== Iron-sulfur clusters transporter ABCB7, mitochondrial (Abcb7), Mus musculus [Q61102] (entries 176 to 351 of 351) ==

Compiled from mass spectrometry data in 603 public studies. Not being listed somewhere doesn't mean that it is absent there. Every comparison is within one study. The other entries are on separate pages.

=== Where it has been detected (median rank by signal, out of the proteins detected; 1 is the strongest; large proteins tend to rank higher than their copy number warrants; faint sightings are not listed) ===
MutuDC cells	no. 2800 of 6400 (1 study)
liver-recruited macrophages	no. 2300 of 4600 (1 study)
cortical cultures	no. 2300 of 4200 (1 study)
pre-B cells	no. 1900 of 3000 (2 studies)
cortical neurons	no. 2600 of 5500 (7 studies, 2000 to 3100)
muscle satellite cells	no. 1800 of 2700 (1 study)
retinal progenitor cells	no. 2500 of 4700 (1 study)
colon (Mus musculus with Citrobacter rodentium)	no. 2500 of 4700 (1 study)
nucleus accumbens	no. 2700 of 5400 (1 study)
small cell lung cancer cells	no. 2800 of 5700 (1 study)
dorsal root ganglion	no. 3300 of 7900 (3 studies, 2200 to 3600)
sperm	no. 2500 of 4600 (2 studies, 2500 to 2600)
glomerular endothelial cells	no. 2400 of 4000 (1 study)
fibroblasts	no. 3000 of 6400 (2 studies, 2200 to 3800)
Pfa1 cells	no. 2400 of 4100 (1 study)
bone marrow neutrophils	no. 2400 of 4100 (2 studies, 2200 to 2700)
macrophages	no. 2800 of 5500 (2 studies, 2500 to 3100)
lung neutrophils	no. 2500 of 4200 (1 study)
hippocampal CA pyramidal cell layer	no. 2300 of 3800 (1 study)
hippocampal neurons	no. 3300 of 7300 (2 studies, 3200 to 3400)
NIH-3T3 cells	no. 3200 of 6800 (3 studies, 2700 to 4100)
lung	no. 2900 of 5800 (13 studies, middle half 1800 to 3100)
Hepa 1-6 cells	no. 3000 of 6100 (2 studies, 3000 to 3100)
KPK cells	no. 2400 of 3700 (1 study)
activated splenocytes	no. 2800 of 5000 (1 study)
gonadal white adipocytes	no. 3400 of 7600 (1 study)
visceral adipose tissue	no. 3700 of 8700 (1 study)
E0771 cells	no. 3100 of 6000 (1 study)
subcutaneous adipose tissue	no. 3700 of 8700 (1 study)
embryonic fibroblasts	no. 3300 of 6800 (13 studies, middle half 2800 to 3900)
calvaria	no. 2700 of 4600 (1 study)
colon	no. 2400 of 3700 (8 studies, middle half 1900 to 2800)
small intestine	no. 3100 of 6000 (2 studies, 2800 to 3400)
C2C12 cells	no. 3100 of 6100 (2 studies, 3000 to 3200)
neuroblastoma tumor	no. 3600 of 8200 (2 studies, 3000 to 4300)
dentate gyrus granule cell layer	no. 2500 of 3700 (1 study)
mini-oocytes	no. 3200 of 6000 (1 study)
pancreatic cancer organoids	no. 2900 of 5100 (1 study)
round spermatids	no. 3400 of 7000 (1 study)
stomach	no. 3600 of 7700 (3 studies, 2400 to 4200)
kidney medullary cells	no. 2700 of 4200 (1 study)
Hoxb8-derived neutrophils	no. 2600 of 3900 (1 study)
inhibitory forebrain neurons	no. 2500 of 3800 (1 study)
iKras PDAC cells	no. 3000 of 5100 (1 study)
preCFU-E bone marrow progenitors	no. 2800 of 4400 (1 study)
lung fibroblasts	no. 3600 of 7100 (1 study)
gastruloids	no. 3000 of 5000 (1 study)
bEnd.3 cells	no. 3100 of 5300 (2 studies, 2800 to 3500)
cardiac outflow tract	no. 3400 of 6200 (1 study)
Th17 cells	no. 3300 of 6000 (1 study)
cortico-hippocampal neurons	no. 2700 of 4000 (1 study)
mIMCD-3 cells	no. 3100 of 5100 (2 studies, 3000 to 3100)
ovary	no. 3600 of 6900 (2 studies, 2200 to 5100)
Hoxb8 progenitor cells	no. 3100 of 4800 (1 study)
sciatic nerve	no. 3800 of 7000 (3 studies, 3600 to 3900)
astrocytes	no. 3800 of 6800 (2 studies, 2600 to 5000)
paw skin	no. 3900 of 6900 (2 studies, 3700 to 4000)
blood myeloid cells	no. 3600 of 6000 (1 study)
LLC cells	no. 3500 of 5500 (1 study)
primary myoblasts	no. 3400 of 5000 (2 studies, 2800 to 4000)
pluripotent stem cells	no. 4100 of 7000 (1 study)
pancreatic epithelial cells	no. 3600 of 5400 (1 study)
femur	no. 3900 of 6200 (1 study)
subcutaneous white adipose tissue	no. 4200 of 7100 (2 studies, 3900 to 4400)
pelvis	no. 3900 of 6100 (1 study)
liver sinusoidal endothelial cells	no. 4000 of 6500 (1 study)
epididymal white adipose tissue	no. 3900 of 6200 (3 studies, 2900 to 4900)
forearm bone	no. 4000 of 6400 (1 study)
gonadal adipose tissue	no. 4200 of 6400 (1 study)
testis	no. 5300 of 8400 (3 studies, 4800 to 5400)

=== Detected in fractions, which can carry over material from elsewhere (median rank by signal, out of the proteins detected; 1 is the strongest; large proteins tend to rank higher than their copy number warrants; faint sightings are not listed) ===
spleen, integral membranes	no. 110 of 2200 (1 study)
heart, integral membranes	no. 120 of 1100 (1 study)
kidney, integral membranes	no. 160 of 1700 (1 study)
skeletal muscle, integral membranes	no. 160 of 1100 (1 study)
hippocampus, autophagic vesicles	no. 250 of 1800 (1 study)
embryonic stem cells, cell surface	no. 210 of 1000 (1 study)
intestine, integral membranes	no. 320 of 1900 (1 study)
skeletal muscle, mitochondria	no. 240 of 1000 (1 study)
heart, membranes	no. 460 of 3800 (2 studies, 440 to 490)
lung, integral membranes	no. 350 of 2200 (1 study)
heart, decellularized extracellular matrix	no. 400 of 2600 (1 study)
heart, mitochondria	no. 280 of 1300 (4 studies, 220 to 370)
forebrain, integral membranes	no. 360 of 1900 (1 study)
brain, mitochondria	no. 430 of 2500 (2 studies, 230 to 620)
urinary bladder, integral membranes	no. 380 of 1800 (1 study)
bone marrow, membranes	no. 840 of 8500 (1 study)
retina, membranes	no. 600 of 4200 (1 study)
primary hepatocytes, insoluble fraction	no. 440 of 2200 (1 study)
mesothelial cells, membranes	no. 730 of 6000 (1 study)
kidney, mitochondria	no. 380 of 1600 (1 study)
striatum, synaptic membranes	no. 540 of 3000 (1 study)
brown adipocytes, mitochondria	no. 570 of 3200 (1 study)
brown adipose tissue, mitochondria	no. 660 of 4300 (1 study)
brain, membranes	no. 670 of 3900 (3 studies, 460 to 900)
liver, mitochondria	no. 550 of 2000 (2 studies, 430 to 670)
striatum, synaptosomes	no. 1100 of 7800 (1 study)
GT1-7 cells, light organelle pellet	no. 780 of 3500 (1 study)
hippocampus, synaptosomes	no. 1200 of 6400 (2 studies, 960 to 1500)
synaptosomes	no. 890 of 3000 (1 study)
cerebral cortex, synaptosomes	no. 1300 of 6400 (2 studies, 850 to 1800)
inferior colliculus, synaptosome-enriched P2 fraction	no. 1100 of 4700 (1 study)
liver, membranes	no. 990 of 3400 (1 study)
liver, cytoplasm	no. 1400 of 6600 (1 study)
gastrocnemius muscle, soluble fraction	no. 1200 of 4300 (1 study)
heart left ventricle, soluble fraction	no. 1400 of 5500 (1 study)
small intestinal epithelial cells, membranes	no. 1600 of 6400 (1 study)
cerebral cortex, synaptoneurosomes	no. 2300 of 8600 (1 study)

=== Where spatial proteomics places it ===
mitochondrion	cortical neurons, primary neurons, kidney, liver, tibialis anterior muscle, E14TG2a cells, RAW264.7 cells

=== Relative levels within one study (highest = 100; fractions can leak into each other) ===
right ventricle 100, left ventricle 93, left atrium 44, right atrium 42
podocytes 100, mesangial cells 44, glomerular endothelial cells 17
kidney 100, lung 28, thymus 19, spleen 18
brain 100, heart 93, skeletal muscle 62, bone marrow 59, down to gonadal adipose tissue 21
dorsal spinal cord 100, dorsal root ganglion 24, sciatic nerve 17, paw skin 16
fractions of 4T1 cells: 2800 g pellet 100, motile vesicles 99, blebbisomes 82, large extracellular vesicles 16, down to small extracellular vesicles 1

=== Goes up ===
flow-sorted bone marrow neutrophils of adult mice | Candida albicans infection (5 days) vs PBS injection | 1.6x (n=3)
brain of C57BL/6J mice | 4 weeks vs 1 week of age | 2.3x (n=9)
crude synaptic vesicle fraction from brains of mice | 3 months vs 1 month old, wild type | 1.6x (n=3)
primary CD4+ T cells from mice transduced with an empty vector | CD3/CD28 activation for 24 h vs non-stimulated, empty vector | 1.5x (n=4)
primary CD4+ T cells from mice transduced with an empty vector | CD3/CD28 activation for 48 h vs non-stimulated, empty vector | 1.7x (n=4)
46C mouse embryonic stem cells | 2i + LIF medium vs serum + LIF medium | 1.5x (n=2)
gastrocnemius muscle of adult male mice | COX10 knockout vs wild type | 1.9x (n=3)
mouse embryonic stem cell-derived gastruloids | 96 h vs 0 h | 1.7x (n=3)
mouse embryonic stem cell-derived gastruloids | 120 h vs 0 h | 1.7x (n=3)
ultrapure mitochondria isolated from hearts of 17-week-old mice | Ssbp1 knockout vs control | 1.6x (n=5)
Percoll-purified mitochondria from hearts of mice | Polrmt knockout vs control | 2.7x (n=9)
Percoll-purified mitochondria from hearts of mice | Tfam knockout vs control | 1.9x (n=2)
Percoll-purified mitochondria from hearts of mice | Mterf4 knockout vs control | 1.9x (n=4)
Percoll-purified mitochondria from hearts of mice | Lrpprc knockout vs control | 1.7x (n=3)
kidney of C57BL/6J mice | 4 weeks vs 1 week of age | 2.4x (n=10)
liver tissue of adult male C57BL/6N mice on a high-fat diet | IMT vs vehicle, both on a high-fat diet | 2.1x (n=3)
ultrapure mitochondria isolated from liver of adult male C57BL/6N mice on a chow diet | IMT vs vehicle, both on a chow diet | 1.9x (n=3)
ultrapure mitochondria isolated from liver of adult male C57BL/6N mice on a high-fat diet | IMT vs vehicle, both on a high-fat diet | 1.8x (n=3)
neocortex lysate of CD-1 mice | E15.5 vs E14 | 1.9x (n=3)
primary hepatocytes isolated from liver of adult male C57BL/6NTac mice and 2D-cultured vs liver of adult male C57BL/6NTac mice | 24 h 2D culture of primary hepatocytes vs whole liver | 5x (n=8)
YFP-high sorted Purkinje neurons of mice | Mfn2 knockout vs control, at 8 weeks | 2x (n=3)
subcutaneous white adipose tissue of male C57BL/6J mice | cold (5 °C) vs thermoneutral (30 °C), 3 weeks | 1.6x (n=5)

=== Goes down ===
splenic CD23+ B cells from mice, purified and stimulated in vitro | TLR9 ligand added vs none, in Rock1 knockout B cells stimulated with anti-IgM and anti-CD40 | 1.4x (n=4)
in vitro activated cytotoxic T lymphocytes from mouse, maintained in IL-2 | Usp30 knockout vs wild type, IL-2 maintained | 3.3x (n=4)
in vitro activated cytotoxic T lymphocytes from mouse, maintained in IL-2 | Usp30 knockout vs wild type, both restimulated with anti-CD3 for 4.5 h | 2.1x (n=4)
in vitro activated cytotoxic T lymphocytes from mouse, maintained in IL-2 | Usp30 knockout vs wild type, both restimulated with anti-CD3 for 4.5 h plus cycloheximide | 3.8x (n=4)
immortalized mouse embryonic fibroblasts | Clpp knockout plus Lonp1 knockdown vs control | quantified only in control (n=3)
immortalized mouse embryonic fibroblasts | Lonp1 siRNA knockdown vs non-targeting siRNA, both in Clpp knockout cells | quantified only in CLPP KO (n=3)
female 1.8 XX mouse embryonic stem cells | XO vs XX wild type | 2.4x (n=6)
heart tissue of mice | heterozygous Chchd10 mutant knock-in vs wild type | 1.8x (n=4)
hearts of mice | AAV wild-type Rbm20 vs PBS, in wild-type mice | 1.4x (n=4)
hearts of mice | Rbm20-R636Q homozygous (DCM) vs wild type, both given PBS | 1.7x (n=4)
NP-40 soluble fraction of left ventricles of 14-17 week old mice | Rbm20 P635L knock-in vs wild type | 1.6x (n=6)
NP-40 soluble fraction of left ventricles of 14-17 week old mice | Rbm20 R636Q knock-in vs wild type | 1.6x (n=6)
inguinal white adipose tissue of adult male C57BL/6J mice | high-fat diet-induced obesity vs chow-fed control | 1.6x (n=5)
kidney of adult mice | unilateral ureteral obstruction vs sham operation | 8.8x (n=5)
liver of C57BL/6N-background mice | Apc/Smad4 intestinal cancer cachexia vs wild-type littermates, males | 1.4x (n=2)
cultured primary mouse mast cells | IgE and IL-4 vs untreated | 1.6x (n=4)
allograft tumors of mouse melanoma cells grown in C57BL/6 mice | Ndufs4 knockout vs non-targeting control | 2.9x (n=4)
oocyte-like cells (mini-oocytes) induced in culture from mouse embryonic stem cells vs fully grown oocytes collected from ovaries of mice | 4F mini-oocytes (day 21) vs in vivo fully grown oocytes | 2.2x (n=3)
oocyte-like cells (mini-oocytes) induced in culture from mouse embryonic stem cells vs fully grown oocytes collected from ovaries of mice | 8F mini-oocytes (day 21) vs in vivo fully grown oocytes | 2x (n=3)
mouse NIH/3T3 fibroblasts | cycloheximide vs control | 2x (n=4)
right ventricle of mice | Pkp2 conditional knockout vs control | 1.4x (n=5)

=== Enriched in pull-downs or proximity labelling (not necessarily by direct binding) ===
APEX2 proximity-labelling streptavidin pull-downs from mouse C2C12 myoblasts | Twinkle-K320E-APEX2 vs empty vector | quantified only in K320E-APEX2 (n=3)
streptavidin pull-downs of TurboID-biotinylated proteins from mouse N2a neuroblastoma cells stably expressing TurboID, labelled with 50 µM biotin for 30 min | BIN1 isoform 1-TurboID vs cytosolic TurboID proximity labeling | 3.4x (n=3)

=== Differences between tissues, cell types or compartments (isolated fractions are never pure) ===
extracellular vesicles from mouse 4T1 breast cancer cells | MoVes vs small EVs | 86x higher (n=3)
extracellular vesicles from mouse 4T1 breast cancer cells | MoVes vs large EVs | 5.4x higher (n=3)
Mus musculus synaptic membranes | cerebellum vs hippocampus, males | 1.6x higher (n=4)
Mus musculus | dorsal spinal cord vs dorsal root ganglia | 4.1x higher (n=6)
Mus musculus mitochondria | heart vs brown adipose tissue | 1.5x higher (n=5)
Mus musculus mitochondria | heart vs skeletal muscle mitochondria, fed | 2.3x lower (n=5)
Mus musculus | kidney vs brain | 1.3x higher (n=2)
Mus musculus nuclear extract | kidney vs liver, ZT4 | 1.8x lower (n=3)
heart tissue of mice | left atrium vs left ventricle | 1.7x lower (n=3)
Mus musculus | lung vs kidney | 3.8x lower (n=3)
Mus musculus | mesangial cells vs endothelial cells | 2.7x higher (n=5)
Mus musculus | podocytes vs endothelial cells | 5.3x higher (n=5)
Mus musculus | outer nuclear layer vs photoreceptor segments, in control mice | 7.5x lower (n=6)
heart tissue of mice | right atrium vs right ventricle | 2.4x lower (n=3)
Mus musculus | epithelial cell-enriched fraction vs whole jejunum tissue | 2.3x higher (n=9)
soleus muscle of mice, dissected into parts | tendon vs muscle-tendon junction | 2.5x lower (n=4)